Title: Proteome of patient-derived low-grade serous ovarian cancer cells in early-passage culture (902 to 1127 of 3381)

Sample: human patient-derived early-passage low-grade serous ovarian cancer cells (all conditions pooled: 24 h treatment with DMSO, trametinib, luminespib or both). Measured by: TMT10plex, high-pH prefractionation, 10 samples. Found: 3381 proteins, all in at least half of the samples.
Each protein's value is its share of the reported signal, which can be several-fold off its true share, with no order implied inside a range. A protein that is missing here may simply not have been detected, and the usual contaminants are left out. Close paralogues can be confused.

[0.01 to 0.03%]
- ACAT1
- ACIN1
- ACSF2
- ADPGK
- ADSS2
- AFDN
- AFG3L2
- AHNAK
- AIMP2
- ANP32B
- ANXA5
- AP3M1
- AQR
- ARF6
- ARHGAP18
- ARHGEF10
- ARPC1A
- ARPC4
- ATG3
- ATL2
- ATP6V1C1
- AUP1
- BAZ1B
- BIRC6
- BLVRA
- BMS1
- BPNT1
- C3
- CAVIN1
- CBX1
- CDS2
- CEBPZ
- CIAO1
- CIP2A
- CLPTM1
- COPS3
- CPSF2
- CPSF3
- CPSF6
- CSRP1
- CTSB
- CWC22
- CYB5R1
- DBNL
- DBR1
- DDAH1
- DDX23
- DDX27
- DDX52
- DDX54
- DDX56
- DHX37
- DIAPH2
- DLST
- DNAJA1
- DOCK7
- DPM1
- EDC4
- EEF1D
- EGFR
- EIF2B5
- EIF3F
- EIF3K
- EIF5A/EIF5A2/EIF5AL1
- EML4
- ENO2
- EPCAM
- ERLIN2
- ERP44
- ESYT2
- FAF2
- FAM91A1
- FEN1
- FIP1L1
- FNDC3B
- GALNT7
- GAPVD1
- GMDS
- GNPDA1
- GPS1
- GSR
- GSTO1
- GYS1
- H2AC1/H2AX/H2AC21
- HADHB
- HELZ2
- HERC4
- IDH2
- IER3IP1
- INTS3
- IPO11
- ITGA3
- JMJD6
- KRI1
- LNPEP
- LRBA
- LRRC40
- LRWD1
- MAT2A
- MBOAT7
- MCTS1
- MDN1
- MED23
- MICOS13
- MRPS5
- MTCH2
- MVD
- NAA25
- NAGK
- NAP1L1
- NCLN
- NLE1
- NNT
- NOL6
- NOL9
- NSDHL
- NUP210
- OGT
- OSBPL9
- PABPC4
- PAPOLA
- PDHB
- PDS5A
- PDXDC1
- PES1
- PFAS
- PFN2
- PKN1
- PKN2
- PLAA
- PLAU
- PLCB4
- PMPCA
- PNN
- PPAN
- PPIL4
- PPP1CB
- PPP6C
- PQBP1
- PRKAA1
- PRKAR1A
- PRKAR2A
- PRP4K
- PRPS2
- PSMA7
- PSMB3
- PSMC1
- PTPN11
- PTRH2
- QNG1
- RAB11B/RAB11A
- RAB21
- RAB34
- RAB3D
- RAB5B
- RAB6A/RAB6B
- RABGAP1
- RAC1
- RALB
- RAP1B/RAP1BL
- RBBP4
- RHEB
- RHOA
- RHOT2
- RPL17
- RPL35
- RPLP1
- SAR1A
- SCD
- SDCBP
- SEC13
- SEC24A
- SEC31A
- SEH1L
- SEPTIN11
- SERPINH1
- SIN3A
- SKIC2
- SLC16A3
- SLC25A11
- SLC25A24
- SLC27A4
- SPTLC1
- SRPK1
- SRRM1
- SRRM2
- SRSF3
- SSR4
- STT3B
- STXBP2
- SUCLG2
- SUN2
- SUPT5H
- THADA
- TIMMDC1
- TMED2
- TNFAIP2
- TNS3
- TOMM22
- TOMM70
- TPRG1L
- TRIO
- TRIP6
- TTC27
- TUBB2B/TUBB2A
- TUBB6
- TWF1
- U2SURP
- UBAC2
- UBE2O
- UBE3A
- UBE3C
- UCHL5
- UFL1
- UQCRFS1
- USP10
- UTP4
- UTP6
- WASHC5
- WDFY1
- WDR43
- XDH
- XRN1
- YARS2
- YKT6
- ZC3HAV1